## Clostridioides difficile CD630_16370 (P-type Ca(2+) transporter) [Q186J2]

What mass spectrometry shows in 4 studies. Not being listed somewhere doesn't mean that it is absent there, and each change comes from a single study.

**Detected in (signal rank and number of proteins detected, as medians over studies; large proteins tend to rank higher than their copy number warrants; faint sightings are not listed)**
* cultured cells (Clostridioides difficile with Agathobacter rectalis) — rank 380 of 1700 (1 study)
* cultured cells — rank 630 of 1600 (3 studies, 420 to 770)

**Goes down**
* spores of Clostridioides difficile 630 vs vegetative cells of Clostridioides difficile 630 grown in culture | spores vs vegetative cells | 14-fold (n=3)